# At1g17330 (cyclic nucleotidedependent phosphodiesterase 1) in Arabidopsis thaliana

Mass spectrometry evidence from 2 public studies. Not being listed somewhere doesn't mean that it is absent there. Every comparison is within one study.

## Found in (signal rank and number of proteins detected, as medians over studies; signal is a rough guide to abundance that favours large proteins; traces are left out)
whole plant: rank 3800 of 10000 (1 study)

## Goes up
nitrogen starvation vs control with nitrogen — Arabidopsis thaliana Col-0 plants — 2.6× (n=4)
nitrogen starvation vs control with nitrogen, in atg8 nine-gene mutant — Arabidopsis thaliana plants — 1.6× (n=4)

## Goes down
nitrogen starvation vs control with nitrogen, in atg5 knockout — Arabidopsis thaliana plants — 2.3× (n=4)